Oryza sativa 3-oxoacyl-[acyl-carrier-protein] reductase (Os04g0376300) [Q0JDU3]

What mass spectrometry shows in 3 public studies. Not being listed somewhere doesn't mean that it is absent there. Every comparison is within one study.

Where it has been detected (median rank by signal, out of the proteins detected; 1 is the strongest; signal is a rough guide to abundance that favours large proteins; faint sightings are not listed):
• seedling: #1200 of 4200 (1 study)
• shoot (Oryza sativa with Rhizoctonia solani): #2200 of 4300 (1 study)
• shoot: #2500 of 4300 (1 study)
• leaf: #3300 of 6200 (1 study)